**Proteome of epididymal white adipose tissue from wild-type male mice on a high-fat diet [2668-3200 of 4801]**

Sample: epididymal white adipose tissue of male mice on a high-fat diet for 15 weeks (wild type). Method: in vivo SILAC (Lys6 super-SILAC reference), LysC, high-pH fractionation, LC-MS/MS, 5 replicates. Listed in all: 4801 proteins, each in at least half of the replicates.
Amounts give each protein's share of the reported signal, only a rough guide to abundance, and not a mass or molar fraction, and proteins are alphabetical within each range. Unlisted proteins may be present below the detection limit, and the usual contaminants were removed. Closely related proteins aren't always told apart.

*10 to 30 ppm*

| gene | protein name |
| --- | --- |
| Acbd5 | Acyl-CoA-binding domain-containing protein 5 |
| Actr10 | Actin-related protein 10 |
| Acy3 | N-acyl-aromatic-L-amino acid amidohydrolase (carboxylate-forming) |
| Adam10 | Disintegrin and metalloproteinase domain-containing protein 10 |
| Adgre5 | Adhesion G protein-coupled receptor E5 |
| Adgrf5 | Adhesion G protein-coupled receptor F5 |
| Ankrd44 | Serine/threonine-protein phosphatase 6 regulatory ankyrin repeat subunit B |
| Apod | Apolipoprotein D |
| Arhgef2 | Rho guanine nucleotide exchange factor 2 |
| Arl1 | ADP-ribosylation factor-like protein 1 |
| Asap1 | Arf-GAP with SH3 domain, ANK repeat and PH domain-containing protein 1 |
| Atad1 | Outer mitochondrial transmembrane helix translocase |
| Bnip1 | Vesicle transport protein SEC20 |
| Bnip3 | BCL2/adenovirus E1B 19 kDa protein-interacting protein 3 |
| C1qtnf9 | Complement C1q and tumor necrosis factor-related protein 9 |
| Casp3 | Caspase-3 |
| Ccdc91 | Coiled-coil domain-containing protein 91 |
| Cd63 | CD63 antigen |
| Cdc73 | Parafibromin |
| Cdk4 | Cyclin-dependent kinase 4 |
| Cherp | Calcium homeostasis endoplasmic reticulum protein |
| Ciao1 | Probable cytosolic iron-sulfur protein assembly protein CIAO1 |
| Clasp2 | CLIP-associating protein 2 |
| Clpb | Mitochondrial disaggregase |
| Cmc1 | COX assembly mitochondrial protein homolog |
| Coa3 | Cytochrome c oxidase assembly factor 3 homolog, mitochondrial |
| Col16a1 | Collagen alpha-1(XVI) chain |
| Commd10 | COMM domain-containing protein 10 |
| Commd6 | COMM domain-containing protein 6 |
| Coq3 | Ubiquinone biosynthesis O-methyltransferase, mitochondrial |
| Cpne2 | Copine-2 |
| Ctsc | Dipeptidyl peptidase 1 |
| Cutc | Copper homeostasis protein cutC homolog |
| Dcakd | Dephospho-CoA kinase domain-containing protein |
| Ddx18 | ATP-dependent RNA helicase DDX18 |
| Dennd4c | DENN domain-containing protein 4C |
| Dhx29 | ATP-dependent RNA helicase DHX29 |
| Diaph2 | Protein diaphanous homolog 2 |
| Dmtn | Dematin |
| Dnajc9 | DnaJ homolog subfamily C member 9 |
| Dynlt1 | Dynein light chain Tctex-type 1 |
| Eif3k | Eukaryotic translation initiation factor 3 subunit K |
| Eif4e3 | Eukaryotic translation initiation factor 4E type 3 |
| Eml1 | Echinoderm microtubule-associated protein-like 1 |
| Eml4 | Echinoderm microtubule-associated protein-like 4 |
| Epb42 | Protein 4.2 |
| F11r | Junctional adhesion molecule A |
| Fahd1 | Oxaloacetate tautomerase FAHD1, mitochondrial |
| Fmnl1 | Formin-like protein 1 |
| Fmo5 | Flavin-containing monooxygenase 5 |
| Gid8 | Glucose-induced degradation protein 8 homolog |
| Gmppa | Mannose-1-phosphate guanylyltransferase regulatory subunit alpha |
| Gnb4 | Guanine nucleotide-binding protein subunit beta-4 |
| Golga4 | Golgin subfamily A member 4 |
| Golga5 | Golgin subfamily A member 5 |
| Gopc | Golgi-associated PDZ and coiled-coil motif-containing protein |
| Gpld1 | Phosphatidylinositol-glycan-specific phospholipase D |
| H3c1 | Histone H3.1 |
| Hbb-y/Hbb-bh1 | Hemoglobin subunit epsilon-Y2 |
| Hbs1l | HBS1-like protein |
| Hdac2 | Histone deacetylase 2 |
| Hdgfl2 | Hepatoma-derived growth factor-related protein 2 |
| Hmga1 | High mobility group protein HMG-I/HMG-Y |
| Hnmt | Histamine N-methyltransferase |
| Homer1 | Homer protein homolog 1 |
| Icam1 | Intercellular adhesion molecule 1 |
| Igkv12-41 | Immunoglobulin kappa chain variable 12-41 |
| Il16 | Pro-interleukin-16 |
| Ilkap | Integrin-linked kinase-associated serine/threonine phosphatase 2C |
| Impdh1 | Inosine-5'-monophosphate dehydrogenase 1 |
| Ipo7 | Importin-7 |
| Ipo9 | Importin-9 |
| Itgav | Integrin alpha-V |
| Kif3a | Kinesin-like protein KIF3A |
| Kifbp | KIF-binding protein |
| Lamtor2 | Ragulator complex protein LAMTOR2 |
| Lars2 | Probable leucine--tRNA ligase, mitochondrial |
| Lgals12 | Galectin-12 |
| Lifr | Leukemia inhibitory factor receptor |
| Lpcat3 | Lysophospholipid acyltransferase 5 |
| Map1lc3a | Microtubule-associated protein 1 light chain 3 alpha |
| Map1lc3b | Microtubule-associated protein 1 light chain 3 beta |
| Map2k4 | Dual specificity mitogen-activated protein kinase kinase 4 |
| Mbl1 | Mannose-binding protein A |
| Mcu | Calcium uniporter protein, mitochondrial |
| Me2 | NAD-dependent malic enzyme, mitochondrial |
| Memo1 | Protein MEMO1 |
| Mmaa | Methylmalonic aciduria type A homolog, mitochondrial |
| Mocs2 | Molybdopterin synthase sulfur carrier subunit |
| Mospd2 | Motile sperm domain-containing protein 2 |
| Mpst | 3-mercaptopyruvate sulfurtransferase |
| Mrc2 | C-type mannose receptor 2 |
| Mrpl10 | Large ribosomal subunit protein uL10m |
| Mrpl16 | Large ribosomal subunit protein uL16m |
| Mrpl30 | Large ribosomal subunit protein uL30m |
| Mrpl40 | Large ribosomal subunit protein mL40 |
| Mrpl51 | Large ribosomal subunit protein mL51 |
| Mrps11 | Small ribosomal subunit protein uS11m |
| Mrps23 | Small ribosomal subunit protein mS23 |
| Mtarc1 | Mitochondrial amidoxime-reducing component 1 |
| Mtch1 | Mitochondrial carrier homolog 1 |
| Mtnd5 | NADH-ubiquinone oxidoreductase chain 5 |
| Mtres1 | Mitochondrial transcription rescue factor 1 |
| Nadk | NAD kinase |
| Ndufb11 | NADH dehydrogenase [ubiquinone] 1 beta subcomplex subunit 11, mitochondrial |
| Ndufv3 | NADH dehydrogenase [ubiquinone] flavoprotein 3, mitochondrial |
| Necap2 | Adaptin ear-binding coat-associated protein 2 |
| Nmral1 | NmrA-like family domain-containing protein 1 |
| Nolc1 | Nucleolar and coiled-body phosphoprotein 1 |
| Nup155 | Nuclear pore complex protein Nup155 |
| Nup58 | Nucleoporin p58/p45 |
| Odf2 | Outer dense fiber protein 2 |
| Orm2 | Alpha-1-acid glycoprotein 2 |
| Pals2 | Protein PALS2 |
| Parp14 | Protein mono-ADP-ribosyltransferase PARP14 |
| Parp9 | Protein mono-ADP-ribosyltransferase PARP9 |
| Pde2a | cGMP-dependent 3',5'-cyclic phosphodiesterase |
| Pdk1 | [Pyruvate dehydrogenase (acetyl-transferring)] kinase isozyme 1, mitochondrial |
| Pex5 | Peroxisomal targeting signal 1 receptor |
| Pkn1 | Serine/threonine-protein kinase N1 |
| Pld3 | 5'-3' exonuclease PLD3 |
| Plrg1 | Pleiotropic regulator 1 |
| Plvap | Plasmalemma vesicle-associated protein |
| Plxnb2 | Plexin-B2 |
| Pml | Protein PML |
| Polr2e | DNA-directed RNA polymerases I, II, and III subunit RPABC1 |
| Ppm1b | Protein phosphatase 1B |
| Ppme1 | Protein phosphatase methylesterase 1 |
| Ppox | Protoporphyrinogen oxidase |
| Ppp6c | Serine/threonine-protein phosphatase 6 catalytic subunit |
| Prdx4 | Peroxiredoxin-4 |
| Prkag1 | 5'-AMP-activated protein kinase subunit gamma-1 |
| Prkcb | Protein kinase C beta type |
| Prom1 | Prominin-1 |
| Prph | Peripherin |
| Pts | 6-pyruvoyl tetrahydrobiopterin synthase |
| Rab32 | Ras-related protein Rab-32 |
| Rab34 | Ras-related protein Rab-34 |
| Rab3gap1 | Rab3 GTPase-activating protein catalytic subunit |
| Rab5a | Ras-related protein Rab-5A |
| Rabep2 | Rab GTPase-binding effector protein 2 |
| Rad50 | DNA repair protein RAD50 |
| Rae1 | mRNA export factor |
| Rai14 | Ankycorbin |
| Rnasel | 2-5A-dependent ribonuclease |
| Rnaset2b/Rnaset2a | Ribonuclease T2-B |
| Romo1 | Reactive oxygen species modulator 1 |
| Sel1l | Protein sel-1 homolog 1 |
| Selenoo | Protein adenylyltransferase SelO, mitochondrial |
| Sf3b4 | Splicing factor 3B subunit 4 |
| Sil1 | Nucleotide exchange factor SIL1 |
| Smarca2 | SWI/SNF-related matrix-associated actin-dependent regulator of chromatin subfamily A member 2 |
| Smarcd2 | SWI/SNF-related matrix-associated actin-dependent regulator of chromatin subfamily D member 2 |
| Smu1 | WD40 repeat-containing protein SMU1 |
| Snf8 | Vacuolar-sorting protein SNF8 |
| Son | Protein SON |
| Srrm1 | Serine/arginine repetitive matrix protein 1 |
| Ssr3 | Translocon-associated protein subunit gamma |
| Stat5a | Signal transducer and activator of transcription 5A |
| Stat6 | Signal transducer and transcription activator 6 |
| Steap3 | Metalloreductase STEAP3 |
| Stk39 | STE20/SPS1-related proline-alanine-rich protein kinase |
| Stt3a | Dolichyl-diphosphooligosaccharide--protein glycosyltransferase subunit STT3A |
| Sumf2 | Inactive C-alpha-formylglycine-generating enzyme 2 |
| Surf4 | Surfeit locus protein 4 |
| Tcn2 | Transcobalamin-2 |
| Tial1 | Nucleolysin TIAR |
| Tnpo1 | Transportin-1 |
| Tomm5 | Mitochondrial import receptor subunit TOM5 homolog |
| Trappc1 | Trafficking protein particle complex subunit 1 |
| Ttc7b | Tetratricopeptide repeat protein 7B |
| Txlng | Gamma-taxilin |
| U2surp | U2 snRNP-associated SURP motif-containing protein |
| Uap1l1 | UDP-N-acetylhexosamine pyrophosphorylase-like protein 1 |
| Ubl4a | Ubiquitin-like protein 4A |
| Ubxn4 | UBX domain-containing protein 4 |
| Ubxn6 | UBX domain-containing protein 6 |
| Ufsp2 | Ufm1-specific protease 2 |
| Umps | Uridine 5'-monophosphate synthase |
| Vcan | Versican core protein |
| Vwa1 | von Willebrand factor A domain-containing protein 1 |
| Wbp11 | WW domain-binding protein 11 |
| Wdr11 | WD repeat-containing protein 11 |
| Wdr5 | WD repeat-containing protein 5 |
| Wipi2 | WD repeat domain phosphoinositide-interacting protein 2 |
| Xrcc6 | X-ray repair cross-complementing protein 6 |
| Yes1 | Tyrosine-protein kinase Yes |
| Zc2hc1a | Zinc finger C2HC domain-containing protein 1A |
| Zc3h18 | Zinc finger CCCH domain-containing protein 18 |
| Zpr1 | Zinc finger protein ZPR1 |

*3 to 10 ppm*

| gene | protein |
| --- | --- |
| Abcb7 | Iron-sulfur clusters transporter ABCB7, mitochondrial |
| Abhd11 | sn-1-specific diacylglycerol lipase ABHD11 |
| Abhd6 | Monoacylglycerol lipase ABHD6 |
| Ablim2 | Actin-binding LIM protein 2 |
| Acox3 | Peroxisomal acyl-coenzyme A oxidase 3 |
| Acy1 | Aminoacylase-1 |
| Ada | Adenosine deaminase |
| Adnp | Activity-dependent neuroprotector homeobox protein |
| Aida | Axin interactor, dorsalization-associated protein |
| Akap8 | A-kinase anchor protein 8 |
| Akr1c6 | Estradiol 17 beta-dehydrogenase 5 |
| Akt1 | RAC-alpha serine/threonine-protein kinase |
| Aldh1a2 | Retinal dehydrogenase 2 |
| Amacr | Alpha-methylacyl-CoA racemase |
| Ampd1 | AMP deaminase 1 |
| Ankrd17 | Ankyrin repeat domain-containing protein 17 |
| Ankrd40 | Ankyrin repeat domain-containing protein 40 |
| Anxa8 | Annexin A8 |
| Apbb1ip | Amyloid beta A4 precursor protein-binding family B member 1-interacting protein |
| Appl2 | DCC-interacting protein 13-beta |
| Araf | Serine/threonine-protein kinase A-Raf |
| Arap1 | Arf-GAP with Rho-GAP domain, ANK repeat and PH domain-containing protein 1 |
| Arfgef2/Arfgef1 | Brefeldin A-inhibited guanine nucleotide-exchange protein 2 |
| Arg1 | Arginase-1 |
| Arhgap45 | Rho GTPase-activating protein 45 |
| Arhgef18 | Rho guanine nucleotide exchange factor 18 |
| Arhgef6 | Rho guanine nucleotide exchange factor 6 |
| Arpc1a | Actin-related protein 2/3 complex subunit 1A |
| Ate1 | Arginyl-tRNA--protein transferase 1 |
| Atpaf1 | ATP synthase mitochondrial F1 complex assembly factor 1 |
| Atpaf2 | ATP synthase mitochondrial F1 complex assembly factor 2 |
| Atrx | Transcriptional regulator ATRX |
| Bag6 | Large proline-rich protein BAG6 |
| Bckdk | Branched-chain alpha-ketoacid dehydrogenase kinase |
| Bloc1s2 | Biogenesis of lysosome-related organelles complex 1 subunit 2 |
| Bpnt2 | Golgi-resident adenosine 3',5'-bisphosphate 3'-phosphatase |
| Brcc3 | Lys-63-specific deubiquitinase BRCC36 |
| Bsdc1 | BSD domain-containing protein 1 |
| C1qa | Complement C1q subcomponent subunit A |
| Capn8 | Calpain-8 |
| Casq2 | Calsequestrin-2 |
| Ccdc127 | Coiled-coil domain-containing protein 127 |
| Ccdc9b | Coiled-coil domain-containing protein 9B |
| Cd1d2/Cd1d1 | Antigen-presenting glycoprotein CD1d2 |
| Cd209b | CD209 antigen-like protein B |
| Cd55 | Complement decay-accelerating factor, GPI-anchored |
| Cdc26 | Anaphase-promoting complex subunit CDC26 |
| Cdc42bpa | Serine/threonine-protein kinase MRCK alpha |
| Cdk5rap3 | CDK5 regulatory subunit-associated protein 3 |
| Cds2 | Phosphatidate cytidylyltransferase 2 |
| Cep104 | Centrosomal protein of 104 kDa |
| Cers2 | Ceramide synthase 2 |
| Cfap36 | Cilia- and flagella-associated protein 36 |
| Cggbp1 | CGG triplet repeat-binding protein 1 |
| Chmp6 | Charged multivesicular body protein 6 |
| Chpt1 | Cholinephosphotransferase 1 |
| Ckmt2 | Creatine kinase S-type, mitochondrial |
| Coa7 | Cytochrome c oxidase assembly factor 7 |
| Commd2 | COMM domain-containing protein 2 |
| Copg2 | Coatomer subunit gamma-2 |
| Cops8 | COP9 signalosome complex subunit 8 |
| Coq5 | 2-methoxy-6-polyprenyl-1,4-benzoquinol methylase, mitochondrial |
| Coq7 | NADPH-dependent 3-demethoxyubiquinone 3-hydroxylase, mitochondrial |
| Cox20 | Cytochrome c oxidase assembly protein COX20, mitochondrial |
| Cox7a2l | Cytochrome c oxidase subunit 7A2-like, mitochondrial |
| Creld2 | Protein disulfide isomerase Creld2 |
| Csnk1a1 | Casein kinase I isoform alpha |
| Csrp3 | Cysteine and glycine-rich protein 3 |
| Ctbs | Di-N-acetylchitobiase |
| Cth | Cystathionine gamma-lyase |
| Ctsf | Cathepsin F |
| Cwc15 | Spliceosome-associated protein CWC15 homolog |
| Cyp51a1 | Lanosterol 14-alpha demethylase |
| D8Ertd738e | Leydig cell tumor 10 kDa protein homolog |
| Dab2ip | Disabled homolog 2-interacting protein |
| Ddx39a | ATP-dependent RNA helicase DDX39A |
| Ddx42 | ATP-dependent RNA helicase DDX42 |
| Dgat1 | Diacylglycerol O-acyltransferase 1 |
| Dhfr | Dihydrofolate reductase |
| Dlgap4 | Disks large-associated protein 4 |
| Dnajb6 | DnaJ homolog subfamily B member 6 |
| Dock11 | Dedicator of cytokinesis protein 11 |
| Dock8 | Dedicator of cytokinesis protein 8 |
| Dr1 | Protein Dr1 |
| Drg2 | Developmentally-regulated GTP-binding protein 2 |
| Ebp | 3-beta-hydroxysteroid-Delta(8),Delta(7)-isomerase |
| Ecsit | Evolutionarily conserved signaling intermediate in Toll pathway, mitochondrial |
| Eef1a2 | Elongation factor 1-alpha 2 |
| Eefsec | Selenocysteine-specific elongation factor |
| Eif4g3 | Eukaryotic translation initiation factor 4 gamma 3 |
| Eif6 | Eukaryotic translation initiation factor 6 |
| Elac2 | Zinc phosphodiesterase ELAC protein 2 |
| Elmo2 | Engulfment and cell motility protein 2 |
| Elp2 | Elongator complex protein 2 |
| Erbin | Erbin |
| Exoc2 | Exocyst complex component 2 |
| Exoc3 | Exocyst complex component 3 |
| Exoc5 | Exocyst complex component 5 |
| Exosc10 | Exosome complex component 10 |
| Exosc2 | Exosome complex component RRP4 |
| F10 | Coagulation factor X |
| Fadd | FAS-associated death domain protein |
| Faf1 | FAS-associated factor 1 |
| Fam177a1 | Protein FAM177A1 |
| Fam3c | Protein FAM3C |
| Fam50a | Protein FAM50A |
| Fer | Tyrosine-protein kinase Fer |
| Fhit | Bis(5'-adenosyl)-triphosphatase |
| Fhod1 | FH1/FH2 domain-containing protein 1 |
| Fip1l1 | Pre-mRNA 3'-end-processing factor FIP1 |
| Fitm2 | Acyl-coenzyme A diphosphatase FITM2 |
| Fmod | Fibromodulin |
| Fnip2 | Folliculin-interacting protein 2 |
| Fuom | Fucose mutarotase |
| Fxn | Frataxin, mitochondrial |
| Gabarapl2 | Gamma-aminobutyric acid receptor-associated protein-like 2 |
| Ganc | Neutral alpha-glucosidase C |
| Gba1 | Lysosomal acid glucosylceramidase |
| Gbp3 | Guanylate-binding protein 3 |
| Gfer | FAD-linked sulfhydryl oxidase ALR |
| Gfm2 | Ribosome-releasing factor 2, mitochondrial |
| Gga2 | ADP-ribosylation factor-binding protein GGA2 |
| Ggps1 | Geranylgeranyl pyrophosphate synthase |
| Ghitm | Growth hormone-inducible transmembrane protein |
| Gmppb | Mannose-1-phosphate guanylyltransferase catalytic subunit beta |
| Gng10 | Guanine nucleotide-binding protein G(I)/G(S)/G(O) subunit gamma-10 |
| Golim4 | Golgi integral membrane protein 4 |
| Golph3 | Golgi phosphoprotein 3 |
| Gpx5 | Epididymal secretory glutathione peroxidase |
| Grcc10 | Protein C10 |
| Grk2 | Beta-adrenergic receptor kinase 1 |
| Gstm6 | Glutathione S-transferase Mu 6 |
| Guf1 | Translation factor Guf1, mitochondrial |
| Gulp1 | PTB domain-containing engulfment adapter protein 1 |
| Gys2 | Glycogen [starch] synthase, liver |
| H2-Eb1 | H-2 class II histocompatibility antigen, E-B beta chain |
| Hars2 | Histidine--tRNA ligase, mitochondrial |
| Heatr5b | HEAT repeat-containing protein 5B |
| Hscb | Iron-sulfur cluster co-chaperone protein HscB |
| Hsd17b11 | Estradiol 17-beta-dehydrogenase 11 |
| Huwe1 | E3 ubiquitin-protein ligase HUWE1 |
| Ifi205a | Interferon-activable protein 205-A |
| Ifih1 | Interferon-induced helicase C domain-containing protein 1 |
| Irf3 | Interferon regulatory factor 3 |
| Isca1 | Iron-sulfur cluster assembly 1 homolog, mitochondrial |
| Isoc2b | Isochorismatase domain-containing protein 2B |
| Jak1 | Tyrosine-protein kinase JAK1 |
| Jcad | Junctional cadherin 5-associated protein |
| Kcnab2 | Voltage-gated potassium channel subunit beta-2 |
| Kif1c | Kinesin-like protein KIF1C |
| Kif21a | Kinesin-like protein KIF21A |
| Larp7 | La-related protein 7 |
| Ldhc | L-lactate dehydrogenase C chain |
| Lias | Lipoyl synthase, mitochondrial |
| Limch1 | LIM and calponin homology domains-containing protein 1 |
| Lpxn | Leupaxin |
| Lsm5 | U6 snRNA-associated Sm-like protein LSm5 |
| Man2b2 | Epididymis-specific alpha-mannosidase |
| Manba | Beta-mannosidase |
| Map1s | Microtubule-associated protein 1S |
| Mavs | Mitochondrial antiviral-signaling protein |
| Mdp1 | Magnesium-dependent phosphatase 1 |
| Mfap1b/Mfap1a | Microfibrillar-associated protein 1B |
| Mff | Mitochondrial fission factor |
| Mfn2 | Mitofusin-2 |
| Mindy1 | Ubiquitin carboxyl-terminal hydrolase MINDY-1 |
| Mki67 | Proliferation marker protein Ki-67 |
| Mmrn2 | Multimerin-2 |
| Mocs1 | Molybdenum cofactor biosynthesis protein 1 |
| Mpdu1 | Mannose-P-dolichol utilization defect 1 protein |
| Mrpl14 | Large ribosomal subunit protein uL14m |
| Mrpl19 | Large ribosomal subunit protein bL19m |
| Mrpl39 | Large ribosomal subunit protein mL39 |
| Mrpl47 | Large ribosomal subunit protein uL29m |
| Mrpl49 | Large ribosomal subunit protein mL49 |
| Mrpl58 | Large ribosomal subunit protein mL62 |
| Mrpl9 | Large ribosomal subunit protein bL9m |
| Mrps30 | Large ribosomal subunit protein mL65 |
| Mrtfb | Myocardin-related transcription factor B |
| Mthfd1l | Monofunctional C1-tetrahydrofolate synthase, mitochondrial |
| Mtif2 | Translation initiation factor IF-2, mitochondrial |
| Mtr | Methionine synthase |
| Mtx1 | Metaxin-1 |
| Mvd | Diphosphomevalonate decarboxylase |
| Myg1 | MYG1 exonuclease |
| Ncln | BOS complex subunit NCLN |
| Nemf | Ribosome quality control complex subunit NEMF |
| Nfib | Nuclear factor 1 B-type |
| Nhp2 | H/ACA ribonucleoprotein complex subunit 2 |
| Nif3l1 | NIF3-like protein 1 |
| Nit1 | Deaminated glutathione amidase |
| Nlrx1 | NLR family member X1 |
| Nnmt | Nicotinamide N-methyltransferase |
| Nqo1 | NAD(P)H dehydrogenase [quinone] 1 |
| Nt5c2 | Cytosolic purine 5'-nucleotidase |
| Nudcd1 | NudC domain-containing protein 1 |
| Nudt3 | Diphosphoinositol polyphosphate phosphohydrolase 1 |
| Osbpl8 | Oxysterol-binding protein-related protein 8 |
| Oxa1l | Mitochondrial inner membrane protein OXA1L |
| Pacs1 | Phosphofurin acidic cluster sorting protein 1 |
| Pak1ip1 | p21-activated protein kinase-interacting protein 1 |
| Pck2 | Phosphoenolpyruvate carboxykinase [GTP], mitochondrial |
| Pcm1 | Pericentriolar material 1 protein |
| Pde3b | cGMP-inhibited 3',5'-cyclic phosphodiesterase 3B |
| Pdlim3 | PDZ and LIM domain protein 3 |
| Pfkfb1 | 6-phosphofructo-2-kinase/fructose-2,6-bisphosphatase 1 |
| Pgm5 | Phosphoglucomutase-like protein 5 |
| Phyh | Phytanoyl-CoA dioxygenase, peroxisomal |
| Pigs | GPI-anchor transamidase component PIGS |
| Pin4 | Peptidyl-prolyl cis-trans isomerase NIMA-interacting 4 |
| Pir | Pirin |
| Plxna1 | Plexin-A1 |
| Pnkp | Bifunctional polynucleotide phosphatase/kinase |
| Poldip2 | Polymerase delta-interacting protein 2 |
| Polr2a | DNA-directed RNA polymerase II subunit RPB1 |
| Polr2b | DNA-directed RNA polymerase II subunit RPB2 |
| Polr2j | DNA-directed RNA polymerase II subunit RPB11 |
| Ppm1f | Protein phosphatase 1F |
| Ppp1cc | Serine/threonine-protein phosphatase PP1-gamma catalytic subunit |
| Ppp2r2d | Serine/threonine-protein phosphatase 2A 55 kDa regulatory subunit B delta isoform |
| Ppp4r2 | Serine/threonine-protein phosphatase 4 regulatory subunit 2 |
| Prkcd | Protein kinase C delta type |
| Prkra | Interferon-inducible double-stranded RNA-dependent protein kinase activator A |
| Prodh | Proline dehydrogenase 1, mitochondrial |
| Prrc2a | Protein PRRC2A |
| Prx | Periaxin |
| Ptcd2 | Pentatricopeptide repeat-containing protein 2, mitochondrial |
| Ptcd3 | Small ribosomal subunit protein mS39 |
| Ptgis | Prostacyclin synthase |
| Ptk2 | Focal adhesion kinase 1 |
| Ptpn12 | Tyrosine-protein phosphatase non-receptor type 12 |
| Q6PIU9 | Uncharacterized protein FLJ45252 homolog |
| Rab8b | Ras-related protein Rab-8B |
| Rabgef1 | Rab5 GDP/GTP exchange factor |
| Rabggta | Geranylgeranyl transferase type-2 subunit alpha |
| Raf1 | RAF proto-oncogene serine/threonine-protein kinase |
| Rasip1 | Ras-interacting protein 1 |
| Raver1 | Ribonucleoprotein PTB-binding 1 |
| Rbms1/Rbms3 | RNA-binding motif, single-stranded-interacting protein 1 |
| Rbpj | Recombining binding protein suppressor of hairless |
| Rdh13 | Retinol dehydrogenase 13 |
| Rdh14 | Retinol dehydrogenase 14 |
| Rela | Transcription factor p65 |
| Retnla | Resistin-like alpha |
| Rnf20 | E3 ubiquitin-protein ligase BRE1A |
| Rnf213 | E3 ubiquitin-protein ligase RNF213 |
| Rnf25 | E3 ubiquitin-protein ligase RNF25 |
| Rpa2 | Replication protein A 32 kDa subunit |
| Rpap3 | RNA polymerase II-associated protein 3 |
| Rrm1 | Ribonucleoside-diphosphate reductase large subunit |
| Rtn4ip1 | NAD(P)H oxidoreductase RTN4IP1, mitochondrial |
| Sccpdh | Saccharopine dehydrogenase-like oxidoreductase |
| Scly | Selenocysteine lyase |
| Sdhaf2 | Succinate dehydrogenase assembly factor 2, mitochondrial |
| Sdhaf4 | Succinate dehydrogenase assembly factor 4, mitochondrial |
| Selenop | Selenoprotein P |
| Sephs2 | Selenide, water dikinase 2 |
| Sepsecs | O-phosphoseryl-tRNA(Sec) selenium transferase |
| Sfxn3 | Sideroflexin-3 |
| Sfxn5 | Sideroflexin-5 |
| Sh3bp1 | SH3 domain-binding protein 1 |
| Siglec1 | Sialoadhesin |
| Sik2 | Serine/threonine-protein kinase SIK2 |
| Sin3a | Paired amphipathic helix protein Sin3a |
| Slc22a3 | Solute carrier family 22 member 3 |
| Slc25a23 | Mitochondrial adenyl nucleotide antiporter SLC25A23 |
| Slc25a42 | Mitochondrial coenzyme A transporter SLC25A42 |
| Slc25a51 | Mitochondrial nicotinamide adenine dinucleotide transporter SLC25A51 |
| Sltm | SAFB-like transcription modulator |
| Smap2 | Stromal membrane-associated protein 2 |
| Smarca4 | SWI/SNF-related matrix-associated actin-dependent regulator of chromatin subfamily A member 4 |
| Snap47 | Synaptosomal-associated protein 47 |
| Spart | Spartin |
| Spcs1 | Signal peptidase complex subunit 1 |
| Spcs3 | Signal peptidase complex subunit 3 |
| Specc1l | Cytospin-A |
| Sra1 | Steroid receptor RNA activator 1 |
| Srcin1 | SRC kinase signaling inhibitor 1 |
| Stab1 | Stabilin-1 |
| Supt6h | Transcription elongation factor SPT6 |
| Syne1 | Nesprin-1 |
| Synj1 | Synaptojanin-1 |
| Synj2bp | Synaptojanin-2-binding protein |
| Tatdn1 | Deoxyribonuclease TATDN1 |
| Tax1bp1 | Tax1-binding protein 1 homolog |
| Tbc1d9b | TBC1 domain family member 9B |
| Tbcc | Tubulin-specific chaperone C |
| Tbcd | Tubulin-specific chaperone D |
| Tdrd7 | Tudor domain-containing protein 7 |
| Tecpr1 | Tectonin beta-propeller repeat-containing protein 1 |
| Tfrc | Transferrin receptor protein 1 |
| Tmx2 | Thioredoxin-related transmembrane protein 2 |
| Tnfaip8 | Tumor necrosis factor alpha-induced protein 8 |
| Tns2 | Tensin-2 |
| Tomm20 | Mitochondrial import receptor subunit TOM20 homolog |
| Tprg1l | Tumor protein p63-regulated gene 1-like protein |
| Trappc5 | Trafficking protein particle complex subunit 5 |
| Triap1 | TP53-regulated inhibitor of apoptosis 1 |
| Trim16 | Tripartite motif-containing protein 16 |
| Trmt10c | tRNA methyltransferase 10 homolog C |
| Tsg101 | Tumor susceptibility gene 101 protein |
| Ttc9c | Tetratricopeptide repeat protein 9C |
| Ttll12 | Tubulin--tyrosine ligase-like protein 12 |
| U2af1/U2af1l4 | Splicing factor U2AF 35 kDa subunit |
| Ubac1 | Ubiquitin-associated domain-containing protein 1 |
| Ube2g2 | Ubiquitin-conjugating enzyme E2 G2 |
| Ube2o | (E3-independent) E2 ubiquitin-conjugating enzyme UBE2O |
| Ube2r2 | Ubiquitin-conjugating enzyme E2 R2 |
| Ubfd1 | Ubiquitin domain-containing protein UBFD1 |
| Ubl5 | Ubiquitin-like protein 5 |
| Ubqln4 | Ubiquilin-4 |
| Ubxn7 | UBX domain-containing protein 7 |
| Unc45a | Protein unc-45 homolog A |
| Uox | Uricase |
| Urod | Uroporphyrinogen decarboxylase |
| Use1 | Vesicle transport protein USE1 |
| Usp10 | Ubiquitin carboxyl-terminal hydrolase 10 |
| Uvrag | UV radiation resistance-associated protein |
| Vcam1 | Vascular cell adhesion protein 1 |
| Vil1 | Villin-1 |
| Vldlr | Very low-density lipoprotein receptor |
| Vmp1 | Vacuole membrane protein 1 |
| Vps13a | Intermembrane lipid transfer protein VPS13A |
| Vps16 | Vacuolar protein sorting-associated protein 16 homolog |
| Vps28 | Vacuolar protein sorting-associated protein 28 homolog |
| Vps33a | Vacuolar protein sorting-associated protein 33A |
| Vps37a | Vacuolar protein sorting-associated protein 37A |
| Vtn | Vitronectin |
| Washc1 | WASH complex subunit 1 |
| Wdfy1 | WD repeat and FYVE domain-containing protein 1 |
| Wdr13 | WD repeat-containing protein 13 |
| Wipi1 | WD repeat domain phosphoinositide-interacting protein 1 |
| Xpnpep3 | Xaa-Pro aminopeptidase 3 |
| Yars2 | Tyrosine--tRNA ligase, mitochondrial |
| Yme1l1 | ATP-dependent zinc metalloprotease YME1L1 |
| Ythdc1 | YTH domain-containing protein 1 |
| Yy1 | Transcriptional repressor protein YY1 |
| Zc3h11a | Zinc finger CCCH domain-containing protein 11A |
| Znf185 | Zinc finger protein 185 |
| Znf22 | Zinc finger protein 22 |
| Znf326 | DBIRD complex subunit ZNF326 |
| Znf638 | Zinc finger protein 638 |
| Znfx1 | NFX1-type zinc finger-containing protein 1 |